# Mus musculus Nptx2, Neuronal pentraxin-2

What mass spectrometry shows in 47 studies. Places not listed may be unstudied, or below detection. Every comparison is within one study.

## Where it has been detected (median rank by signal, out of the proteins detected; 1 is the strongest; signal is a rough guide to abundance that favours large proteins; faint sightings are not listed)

• cerebrospinal fluid [rank 640 of 1800 (5 studies, 340 to 720)]
• cortex [rank 2200 of 6700 (1 study)]
• mixed forebrain culture [rank 1700 of 3300 (1 study)]
• neuroblastoma tumor [rank 2900 of 8200 (2 studies)]
• hippocampus [rank 3000 of 6800 (5 studies, 2600 to 5000)]
• prefrontal cortex [rank 2900 of 6200 (3 studies, 1800 to 3100)]
• primary neurons [rank 3700 of 9200 (1 study)]
• cortical neurons [rank 3600 of 8600 (1 study)]
• striatum [rank 3600 of 8300 (2 studies, 3500 to 3800)]
• cerebral cortex [rank 3400 of 6900 (6 studies, 2800 to 4400)]
• full-grown oocytes [rank 2700 of 4200 (1 study)]
• thalamus [rank 3900 of 8800 (1 study)]
• calvaria [rank 2800 of 4600 (1 study)]
• mini-oocytes [rank 3300 of 6000 (1 study)]
• brain [rank 3600 of 6800 (12 studies, middle half 3200 to 4500)]
• forearm bone [rank 3600 of 6400 (1 study)]
• dorsal root ganglion [rank 4400 of 8800 (2 studies, 4400 to 4500)]
• pelvis [rank 3800 of 6100 (1 study)]
• embryonic stem cells [rank 4800 of 7500 (2 studies, 4300 to 5400)]
• retina [rank 5100 of 7700 (1 study)]
• testis [rank 5900 of 8400 (1 study)]
• liver [rank 6700 of 11000 (1 study)]
• kidney [rank 7300 of 11000 (1 study)]

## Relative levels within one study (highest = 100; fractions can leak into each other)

• brain 100, liver 34, kidney 26
• sciatic nerve 100, dorsal root ganglion 21, dorsal spinal cord 10

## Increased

• cerebrospinal fluid of 3-month-old C57BL/6J mice | pexidartinib (PLX3397) microglia depletion vs untreated control | 2.2× (n=9)
• decellularized extracellular matrix of colon from mice | DSS colitis day 80 vs healthy | 2.4× (n=5)
• hippocampus of adult male C57BL/6N mice | pilocarpine-induced status epilepticus vs mock treatment, both 4 h after, diazepam given to both | 1.3× (n=4)
• hippocampus of adult male C57BL/6N mice | pilocarpine-induced status epilepticus vs mock treatment, both 24 h after, diazepam given to both | 2× (n=4)
• sorted male germ cells from mouse testis | round spermatids vs late diplotene spermatocytes | 5.6× (n=3)
• sorted male germ cells from mouse testis | zygotene vs leptotene spermatocytes | 12× (n=3)

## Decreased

• sorted male germ cells from mouse testis | early pachytene vs zygotene spermatocytes | 2.3× (n=3)

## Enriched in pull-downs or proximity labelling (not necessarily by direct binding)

• primary hippocampal neurons from wild-type neonatal mice cultured to DIV12, biotinylated by antibody-guided proximity labeling | anti-IgLON5 antibody-induced IgLON5 cluster proximity labeling vs control IgG labeling | quantified only in anti-IgLON5 (n=4)

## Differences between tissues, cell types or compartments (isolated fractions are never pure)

• Mus musculus | kidney vs brain | 4× lower (n=2)
• Mus musculus | liver vs brain | 3× lower (n=2)